# Retinoic acid early-inducible protein 1-epsilon (Raet1e), Mus musculus

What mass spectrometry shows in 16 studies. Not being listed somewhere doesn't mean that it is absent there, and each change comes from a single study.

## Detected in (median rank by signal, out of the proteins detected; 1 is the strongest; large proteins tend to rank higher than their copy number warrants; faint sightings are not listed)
  GT1-7 cells: #1500 of 4200 (1 study)
  TtT/GF cells: #1200 of 2000 (1 study)
  E0771 cells: #2200 of 6000 (1 study)
  lung adenocarcinoma cells: #2800 of 5500 (1 study)
  ML-1 cells: #3500 of 7000 (1 study)
  skin fibroblasts: #3500 of 5400 (1 study)
  pericytes: #3400 of 5000 (1 study)
  fibroblasts: #4500 of 7900 (1 study)
  hepatoma cells: #4900 of 8600 (1 study)
  lung fibroblasts: #4500 of 7100 (1 study)
  podocytes: #4900 of 7400 (1 study)

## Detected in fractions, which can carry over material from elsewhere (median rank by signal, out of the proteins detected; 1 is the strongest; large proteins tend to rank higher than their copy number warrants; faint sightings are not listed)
  brain endothelial cells, extracellular vesicles: #710 of 4900 (1 study)
  E0771 LM2 cells, plasma membrane: #610 of 3300 (1 study)
  GT1-7 cells, light organelle pellet: #670 of 3500 (1 study)

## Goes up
  day 21 vs day 7 of osteogenic differentiation [matrix vesicles isolated from extracellular matrix of MC3T3-E1 mouse osteoblast cultures]: 4.1-fold (n=3)

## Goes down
  late 1-cell embryos vs MII oocytes [late 1-cell embryos of B6D2F1 mice vs metaphase II oocytes of B6D2F1 mice]: 3-fold (n=2)
  late 1-cell embryo vs MII oocyte [mouse oocytes and preimplantation embryos]: 2.2-fold (n=3)
  32 °C vs 37 °C, both in 350 mOsm/l medium [quiescent primary lung fibroblasts from mice, grown to confluence in culture]: 1.3-fold (n=2)